# Ser-Gly

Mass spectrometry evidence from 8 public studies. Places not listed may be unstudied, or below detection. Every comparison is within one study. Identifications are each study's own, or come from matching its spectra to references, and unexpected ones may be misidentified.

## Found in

- jejunum lumen (Homo sapiens): 1 study
- intestinal lumen (Homo sapiens): 1 study
- stool (Homo sapiens): 1 study
- A549 cells (Homo sapiens): 1 study
- A549 cells (Homo sapiens with Rickettsia parkeri): 1 study
- hippocampus (Mus musculus): 1 study
- hypothalamus (Mus musculus): 1 study
- medulla (Mus musculus): 1 study
- midbrain (Mus musculus): 1 study
- olfactory bulb (Mus musculus): 1 study
- pons (Mus musculus): 1 study
- thalamus (Mus musculus): 1 study
- basal ganglia (Mus musculus): 1 study
- liver (Mus musculus): 1 study
- cecal contents (Mus musculus): 1 study
- cecal contents (Mus musculus with Eggerthella lenta): 1 study
- large intestine contents (Mus musculus): 1 study
- large intestine contents (Mus musculus with Eggerthella lenta): 1 study
- small intestine contents (Mus musculus): 1 study
- small intestine contents (Mus musculus with Eggerthella lenta): 1 study
- hippocampus (Rattus norvegicus): 1 study

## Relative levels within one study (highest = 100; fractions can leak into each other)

- Mus musculus: pons 100, midbrain 91, thalamus 90, hypothalamus 82, down to olfactory bulb 22

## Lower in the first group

- intermittent fasting vs ad libitum feeding, in wild-type mice, in liver of adult mice: 2.8-fold (n=4)

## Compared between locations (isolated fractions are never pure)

- cerebellum vs cerebral cortex, both 16 weeks old, in Mus musculus: 2-fold lower (n=16)
- olfactory bulb vs cerebral cortex, in brain regions of 92-week-old wild-type C57BL/6N mice: 2.8-fold lower (n=15)